## Matrilin-2 (MATN2), Macaca mulatta

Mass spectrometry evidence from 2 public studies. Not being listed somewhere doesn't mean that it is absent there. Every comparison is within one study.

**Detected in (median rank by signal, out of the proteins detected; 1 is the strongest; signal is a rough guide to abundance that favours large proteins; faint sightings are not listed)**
  uterus: rank 1300 of 4800 (1 study)
  femoral vein: rank 1400 of 3300 (1 study)
  aortic arch: rank 1900 of 4800 (1 study)
  fallopian tube: rank 2200 of 6400 (1 study)
  cecum: rank 2500 of 6500 (1 study)
  adrenal gland: rank 2700 of 7100 (1 study)
  skin of back: rank 2600 of 5300 (1 study)
  ileocecum: rank 2700 of 5300 (1 study)
  carotid artery: rank 2500 of 4500 (1 study)
  facial skin: rank 2200 of 3400 (1 study)
  lung: rank 3500 of 6200 (1 study)
  kidney: rank 3400 of 5900 (1 study)
  stomach: rank 4200 of 6600 (1 study)

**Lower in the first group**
  albumin-depleted amniotic fluid from pregnant rhesus macaques | gestation day 110 vs day 85 | 1.4× (n=7)
  albumin-depleted amniotic fluid from pregnant rhesus macaques | gestation day 135 vs day 85 | 1.5× (n=7)